## Lgalsl – Galectin-related protein in Mus musculus [Q8VED9]

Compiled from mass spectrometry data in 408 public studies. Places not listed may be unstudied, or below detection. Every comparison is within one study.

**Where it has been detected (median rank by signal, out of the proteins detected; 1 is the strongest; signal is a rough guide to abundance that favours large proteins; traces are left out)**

- midbrain	#360 of 5100 (1 study)
- frontal cortex	#510 of 4200 (3 studies, 360 to 1600)
- brain interstitial fluid	#200 of 510 (1 study)
- corpus callosum	#660 of 5100 (2 studies, 580 to 740)
- cone photoreceptors	#340 of 1100 (1 study)
- cortex	#650 of 4200 (3 studies, 320 to 760)
- paw skin	#870 of 6900 (2 studies, 810 to 930)
- saliva	#560 of 2700 (1 study)
- dentate gyrus granule cell layer	#700 of 3700 (1 study)
- hypothalamus	#820 of 5000 (8 studies, middle half 700 to 1000)
- neural retina	#960 of 6200 (2 studies, 640 to 1300)
- striatum	#900 of 4900 (10 studies, middle half 650 to 1200)
- hippocampal CA pyramidal cell layer	#800 of 3800 (1 study)
- rod photoreceptors	#430 of 1100 (1 study)
- medial prefrontal cortex	#680 of 2400 (1 study)
- astrocytes	#1100 of 6200 (1 study)
- brain	#1000 of 5100 (43 studies, middle half 820 to 1600)
- cerebellum	#930 of 3600 (11 studies, middle half 760 to 1200)
- hippocampus	#990 of 4100 (47 studies, middle half 620 to 1200)
- retina	#930 of 3100 (15 studies, middle half 630 to 1000)
- tear fluid	#550 of 1100 (1 study)
- nucleus accumbens	#730 of 1900 (3 studies, 690 to 770)
- spinal cord	#1000 of 3400 (4 studies, 740 to 1800)
- thalamus	#1300 of 5200 (2 studies, 700 to 1900)
- cerebral cortex	#1300 of 4500 (15 studies, middle half 820 to 1400)
- ventral mesencephalon	#750 of 1500 (1 study)
- ventral tegmental area	#1100 of 3200 (1 study)
- caudate putamen	#760 of 1500 (1 study)
- morula	#1100 of 3300 (1 study)
- olfactory bulb	#1200 of 3600 (3 studies, 700 to 1400)
- rectus femoris muscle	#1000 of 2700 (1 study)
- prefrontal cortex	#1500 of 5600 (4 studies, 1000 to 2300)
- motor cortex	#920 of 2100 (1 study)
- Hepa 1-6 cells	#1400 of 4500 (1 study)
- brainstem	#1500 of 5000 (2 studies, 1100 to 1900)
- medial forebrain bundle	#820 of 1500 (1 study)
- quadriceps muscle	#1500 of 4700 (2 studies, 1500 to 1600)
- gastrocnemius muscle	#1400 of 3800 (4 studies, 1100 to 1700)
- hippocampal neurons	#2000 of 7300 (2 studies, 1400 to 2700)
- muscle	#1400 of 3500 (1 study)
- cortical neurons	#1700 of 4900 (7 studies, 1000 to 2800)
- alveolar type 2 cells	#1500 of 3700 (1 study)
- glomeruli	#2400 of 9700 (1 study)
- oocytes and preimplantation embryos	#1300 of 2600 (1 study)
- triceps brachii muscle	#1100 of 2000 (1 study)
- soleus muscle	#1700 of 4500 (6 studies, 1100 to 2200)
- kidney glomerulus	#2400 of 8800 (1 study)
- aorta	#1700 of 4400 (3 studies, 1100 to 2300)
- skeletal muscle	#1600 of 3700 (11 studies, middle half 1200 to 2000)
- cortico-hippocampal neurons	#1700 of 3800 (1 study)
- primary neurons	#2600 of 9200 (1 study)
- forebrain	#1900 of 4700 (2 studies, 660 to 3000)
- pericytes	#1900 of 5000 (1 study)
- mixed forebrain culture	#1600 of 3300 (1 study)
- back skin	#1700 of 3600 (1 study)
- glomerulus	#2000 of 5100 (4 studies, 1200 to 4000)
- embryonic cerebral cortex	#2200 of 6200 (2 studies, 1700 to 2600)
- skin	#1500 of 2700 (3 studies, 960 to 2300)
- peripheral nerve	#1500 of 2900 (1 study)
- ovary	#2300 of 6900 (2 studies, 1600 to 3000)
- circle of Willis	#1800 of 4000 (1 study)
- blood basophils	#1800 of 3700 (1 study)
- spinal cord stem cell cultures	#2600 of 7700 (1 study)
- neuroblastoma tumor	#2700 of 8200 (2 studies, 1300 to 4100)
- cortical cultures	#1900 of 4200 (1 study)
- diaphragm	#2400 of 6100 (1 study)
- hepatocytes	#1800 of 3600 (4 studies, 1300 to 5200)
- dentate gyrus	#1900 of 3800 (2 studies, 1500 to 2400)
- pancreatic ductal adenocarcinoma xenograft (Homo sapiens with Mus musculus)	#1700 of 2800 (1 study)
- Purkinje cells	#1700 of 2600 (1 study)
- tibialis anterior muscle	#1800 of 3000 (1 study)
- bone marrow	#2900 of 7600 (2 studies, 2500 to 3300)
- dorsal root ganglion	#3000 of 7900 (3 studies, 2800 to 4900)
- heart	#2300 of 4700 (15 studies, middle half 1700 to 3200)
- sciatic nerve	#2700 of 6400 (5 studies, 1400 to 4500)
- pancreatic cancer cells	#2900 of 7100 (1 study)
- cultured hippocampal neurons	#2300 of 4400 (1 study)
- forepaw	#2000 of 3500 (1 study)
- Pfa1 cells	#2200 of 4100 (1 study)
- NIH-3T3 cells	#2600 of 5300 (6 studies, 710 to 4100)
- right atrium	#2600 of 5500 (1 study)
- small cell lung cancer cells	#2700 of 5700 (1 study)
- left atrium	#2700 of 5500 (1 study)
- mini-oocytes	#2800 of 6000 (1 study)
- pancreatic islets	#3100 of 7200 (4 studies, 2300 to 5100)
- subcutaneous adipose tissue	#2900 of 6200 (2 studies, 800 to 5000)
- brain endothelial cells	#2700 of 5500 (3 studies, 2600 to 3400)
- distal colon	#2800 of 6000 (1 study)
- colon epithelial cells	#3100 of 6800 (3 studies, 2600 to 4500)
- podocytes	#2200 of 3500 (1 study)
- full-grown oocytes	#2300 of 3800 (2 studies, 2300 to 2400)
- immortalized bone marrow-derived macrophages	#2700 of 5100 (1 study)
- NCU10K cells	#2300 of 3600 (1 study)
- 3T3-L1 adipocytes	#2000 of 3000 (1 study)
- colon	#3400 of 8200 (4 studies, 2500 to 4800)
- cortical cultures (Mus musculus with Human alphaherpesvirus 1)	#2400 of 4100 (1 study)
- neural stem cells	#3100 of 6500 (2 studies, 2700 to 3500)
- muscle-tendon junction	#2200 of 3400 (1 study)
- AML12 cells	#2400 of 4100 (3 studies, 2300 to 3000)
- lung	#3100 of 6500 (12 studies, middle half 2400 to 3400)
- large intestine	#3300 of 7300 (1 study)
- spleen	#3500 of 8100 (7 studies, 2700 to 4700)
- right ventricle	#2700 of 4900 (3 studies, 2200 to 3100)
- colon (Mus musculus with Citrobacter rodentium)	#2700 of 4700 (1 study)
- spinal cord neural stem cells	#2900 of 5400 (1 study)
- embryonic fibroblasts	#3300 of 6900 (8 studies, middle half 2400 to 4400)
- splenic red pulp macrophages	#3200 of 6400 (1 study)
- calvarial osteoblasts	#2800 of 4800 (1 study)
- cortical neurons (Mus musculus with West Nile virus)	#2800 of 4800 (1 study)
- epididymal white adipose tissue	#3300 of 6700 (2 studies, 2900 to 3600)
- neocortex	#2900 of 5100 (1 study)
- left ventricle	#2800 of 4900 (3 studies, 2100 to 3700)
- oocytes	#2400 of 3700 (1 study)
- iKras PDAC cells	#2900 of 5100 (1 study)
- gonadal adipose tissue	#3300 of 6400 (1 study)
- jejunum	#3600 of 7600 (2 studies, 2000 to 5100)
- microglia	#3400 of 7000 (3 studies, 3400 to 4500)
- sublingual gland	#2600 of 3900 (1 study)
- proximal colon	#3200 of 5900 (1 study)
- stomach	#3600 of 7700 (3 studies, 2700 to 4700)
- subcutaneous white adipose tissue	#3200 of 6100 (3 studies, 2900 to 3800)
- pluripotent stem cells	#3500 of 7000 (1 study)
- LM3 cells	#3200 of 5800 (1 study)
- BV-2 cells	#3800 of 8100 (1 study)
- liver	#3200 of 5700 (44 studies, middle half 2600 to 3600)
- Neuro-2a cells	#3700 of 7200 (2 studies, 3600 to 3800)
- heart left ventricle	#2800 of 4200 (1 study)
- lung tumor	#2900 of 4400 (1 study)
- ileum	#3500 of 6100 (1 study)
- adipose tissue	#3600 of 6500 (1 study)
- visceral adipose tissue	#3600 of 6300 (2 studies, 1800 to 5400)
- small intestine	#3800 of 6900 (1 study)
- pancreas	#4000 of 7400 (2 studies, 3800 to 4200)
- cardiac outflow tract	#3700 of 6200 (1 study)
- embryonic stem cells	#3800 of 6500 (6 studies, 1800 to 4800)
- head	#3600 of 5800 (1 study)
- skin fibroblasts	#3500 of 5400 (1 study)
- mIMCD3 cells	#3500 of 5400 (1 study)
- gastruloids	#3400 of 5000 (1 study)
- embryo	#3500 of 5400 (2 studies, 3200 to 3900)
- kidney	#3900 of 6700 (9 studies, middle half 3600 to 4400)
- brown adipose tissue	#3800 of 6000 (3 studies, 3000 to 5500)
- pancreatic cancer organoids	#3600 of 5100 (1 study)
- pancreatic epithelial cells	#3700 of 5400 (1 study)
- liver sinusoidal endothelial cells	#4100 of 6500 (1 study)
- fibroblasts	#4600 of 7900 (1 study)
- cytotoxic T cells	#4000 of 6000 (1 study)
- spermatogonia	#4500 of 7300 (1 study)
- CD4+ T cells	#4400 of 7000 (2 studies, 3400 to 5300)
- T cells	#4600 of 7400 (1 study)
- anterior presomitic mesoderm	#4600 of 7500 (1 study)
- ML-1 cells	#4500 of 7100 (1 study)
- intestine	#4800 of 7800 (2 studies, 4100 to 5500)
- somites	#4700 of 7500 (1 study)
- IMG microglial cells	#4900 of 8100 (1 study)
- testis	#5300 of 9600 (2 studies, 5000 to 5600)
- lung fibroblasts	#4600 of 7100 (1 study)
- kidney tubules	#4500 of 6600 (1 study)
- hepatoma cells	#5300 of 8600 (1 study)
- posterior presomitic mesoderm	#5000 of 7400 (1 study)
- B16-F10 cells	#5200 of 7400 (1 study)

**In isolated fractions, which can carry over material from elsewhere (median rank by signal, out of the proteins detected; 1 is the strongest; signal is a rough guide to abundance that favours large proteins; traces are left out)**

- retina photoreceptor segments, photoreceptor segments	#260 of 3000 (1 study)
- cerebral cortex, cytosol	#480 of 8200 (1 study)
- hippocampus, cytosol	#480 of 7800 (1 study)
- retina outer nuclear layer, outer nuclear layer	#340 of 3200 (1 study)
- brain, extracellular vesicles	#340 of 1200 (1 study)
- hippocampus, soluble fraction	#420 of 1500 (1 study)
- striatum, synaptosomes	#1000 of 7800 (1 study)
- cerebral cortex, synaptosomes	#1100 of 8100 (1 study)
- cortical neuron soma, soma	#980 of 5800 (1 study)
- cortical neuron neurites, neurites	#870 of 4500 (1 study)
- hippocampus, synaptosomes	#1000 of 6600 (2 studies, 660 to 1400)
- lung, nuclear extract	#1300 of 7400 (1 study)

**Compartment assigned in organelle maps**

- cytoplasm	liver

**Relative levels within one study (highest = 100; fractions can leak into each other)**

- brain 100, liver 20, kidney 18
- brain 100, liver 32, kidney 25
- brain 100, skeletal muscle 45, heart 24, liver 22, down to gonadal adipose tissue 9
- paw skin 100, dorsal spinal cord 55, dorsal root ganglion 21, sciatic nerve 15
- fractions of neural stem cells: cytosol 100, whole 49, nucleus 16
- cone photoreceptors 100, rod photoreceptors 77, retina 13
- fractions of 4T1 cells: small extracellular vesicles 100, motile vesicles 78, blebbisomes 45, large extracellular vesicles 45, down to 2800 g pellet 29

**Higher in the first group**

- secreted proteins in concentrated culture supernatant of mouse 9091 pancreatic cancer cells; trametinib plus nintedanib (3 days) vs untreated: 1.6x (n=3)
- mouse Ba/F3 pro-B cells expressing JAK2 V617F; Ybx1 shRNA knockdown vs non-targeting shRNA: 1.7x (n=4)
- mouse brain endothelial bEnd.3 cells; 5 uM corticosterone (24 h) vs medium control: 1.7x (n=5)
- brain of C57BL/6J mice; 4 weeks vs 1 week of age: 1.7x (n=9)
- mouse embryonic fibroblasts and early iPSC colonies during reprogramming with Yamanaka factors; day 3 vs day 0 of reprogramming, CYLD-deficient: quantified only in KO day 3 (n=3)
- mouse embryonic stem cell-derived gastruloids; 96 h vs 0 h: 1.6x (n=3)
- mouse embryonic stem cell-derived gastruloids; 120 h vs 0 h: 1.8x (n=3)
- hippocampal tissue of adult mice; 3xTg-AD vs non-transgenic, both vehicle-treated, at circadian time CT14: 1.6x (n=4)
- inguinal white adipose tissue of adult male C57BL/6J mice; high-fat diet-induced obesity vs chow-fed control: 2.4x (n=5)
- mouse kidney medullary (KM) cells; ethanol vs untreated, in wild-type cells: quantified only in WT EtOH (n=3)
- cultured primary mouse mast cells; IgE and IL-33 vs untreated: 1.6x (n=4)
- cultured primary mouse mast cells; IgE, IL-4 and IL-33 vs untreated: 1.9x (n=4)
- allograft tumors of mouse melanoma cells grown in C57BL/6 mice; Ndufs4 knockout vs non-targeting control: 1.5x (n=4)
- neocortex lysate of CD-1 mice; E15.5 vs E14: 1.7x (n=3)
- oocytes isolated from mouse ovaries; postnatal day 5 vs day 2: 2x (n=6)

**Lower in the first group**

- cytoplasmic fraction of bone marrow cells from INR leukemic mice co-cultured with bone marrow endothelial cells; Compound 27 Elovl1 inhibitor (5 days) vs vehicle: 1.5x (n=3)
- membrane fraction of bone marrow cells from INR leukemic mice co-cultured with bone marrow endothelial cells; Compound 27 Elovl1 inhibitor (7 days) vs vehicle: quantified only in 7 d vehicle (n=3)
- EpCAM+ colonic epithelial cells sorted from distal colon of C57BL/6 mice; wild-type C. rodentium-attached cells (6 dpi) vs uninfected: 1.4x (n=3)
- EpCAM+ colonic epithelial cells sorted from distal colon of C57BL/6 mice; CRM12 C. rodentium-attached cells (6 dpi) vs uninfected: 1.6x (n=3)
- mouse E14Tg2a embryonic stem cells; CHIR99021 only (PD0325901 withdrawn) for 3 days vs 2iL: 1.9x (n=3)
- medium conditioned for 24 h by gonadal white adipose tissue adipocytes from high-fat-diet-fed mice; medium from Atg7 knockout adipocytes vs medium from wild type adipocytes, both on high-fat diet: 2.7x (n=4)
- mini-gut organoids grown in Matrigel from mouse Lgr5+ intestinal stem cells; differentiated (Wnt inhibition, IWP-2) vs crypt-like (Wnt stimulation, CHIR99021): quantified only in Crypt-like (n=3)
- extracellular vesicles from J774 mouse macrophage cultures; Coxiella burnetii infection vs uninfected: 1.6x
- primary hepatocytes isolated from liver of adult male C57BL/6NTac mice and 2D-cultured vs liver of adult male C57BL/6NTac mice; 24 h 2D culture of primary hepatocytes vs whole liver: 3.1x (n=8)
- retinas of young adult C57BL/6J mice raised in the dark until P28 then in cyclic light; rd10 retinal degeneration vs wild type: 1.6x (n=6)
- sorted male germ cells from mouse testis; zygotene vs leptotene spermatocytes: 2.8x (n=3)
- tear fluid of C57BL/6 mice; female vs male, in aged mice: 2.5x (n=9)

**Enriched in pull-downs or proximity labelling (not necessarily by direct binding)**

- TurboID streptavidin pull-downs from mouse embryonic fibroblast cells; TurboID pull-down vs general negative control: 2.8x (n=5)

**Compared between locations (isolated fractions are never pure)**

- Mus musculus; brain capillary fraction vs whole brain lysate: 4.2x lower (n=4)
- Mus musculus; isolated brain endothelial cells vs full brain tissue: 4.8x lower (n=4)
- Mus musculus; cerebellum vs frontal cortex: 1.5x lower (n=8)
- Mus musculus; dorsal spinal cord vs dorsal root ganglia: 2.6x higher (n=6)
- Mus musculus; kidney vs brain: 5.5x lower (n=2)
- Mus musculus; kidney vs brain: 4.1x lower (n=2)
- Mus musculus nuclear extract; kidney vs liver, ZT4: 1.9x higher (n=3)
- Mus musculus nuclear extract; kidney vs liver, ZT7: 2x higher (n=3)
- Mus musculus; liver vs brain: 5x lower (n=2)
- Mus musculus; liver vs brain: 3.2x lower (n=2)
- Mus musculus; lung vs kidney: quantified only in lung (n=3)
- Mus musculus nuclear extract; lung vs liver, ZT7: 12x higher (n=3)
- Mus musculus; mesangial cells vs endothelial cells: 2.1x higher (n=5)
- mouse neural stem cells; nucleus vs whole cell input: 2.8x lower (n=4)
- mouse neural stem cells; nucleus vs cytosol: 5.9x lower (n=4)
- Mus musculus; pDC vs cDC1: 2.5x lower (n=4)
- Mus musculus; podocytes vs endothelial cells: 3.1x higher (n=5)
- Mus musculus; outer nuclear layer vs photoreceptor segments, in control mice: 1.6x lower (n=6)

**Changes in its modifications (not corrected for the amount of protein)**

- S22 phosphorylation (Q8VED9): mouse Ba/F3 pro-B cells expressing JAK2 V617F; Ybx1 shRNA knockdown vs non-targeting shRNA: 1.7x higher (n=4)
- S25 phosphorylation (Q8VED9): mouse 3T3-L1 adipocytes differentiated in culture; insulin (100 nM, 10 min) vs no insulin, in control cells: 1.9x higher (n=6)
- S25 phosphorylation (Q8VED9): mouse 3T3-L1 adipocytes differentiated in culture; insulin (100 nM, 10 min) vs no insulin, in dexamethasone-treated cells: 2x higher (n=4)
- S25 phosphorylation (Q8VED9): mouse 3T3-L1 adipocytes differentiated in culture; insulin (100 nM, 10 min) vs no insulin, in TNF-treated cells: 1.7x higher (n=4)
- S25 phosphorylation (Q8VED9): mouse 3T3-L1 adipocytes differentiated in culture; insulin (100 nM, 10 min) vs no insulin, in MPQ-treated cells: 2.1x higher (n=4); this study has 2 more such comparisons
- S25 phosphorylation (Q8VED9): mouse mammary tumour cells with a conditional p38a (Mapk14) allele, SILAC-labelled cultures, phosphopeptide-enriched; p38a deletion (4-hydroxytamoxifen) vs ethanol vehicle: 2x higher (n=7)
- S25 phosphorylation (Q8VED9): striatum of mice; low dose SKF vs vehicle: 25x higher (n=4)
- S4 phosphorylation (Q8VED9): brain (anterior left hemisphere) of mice; P301S (PS19) tauopathy model vs wild type: 1.6x lower (n=4)
- S8 phosphorylation (Q8VED9): brain (anterior left hemisphere) of mice; P301S (PS19) tauopathy model vs wild type: 1.8x lower (n=4)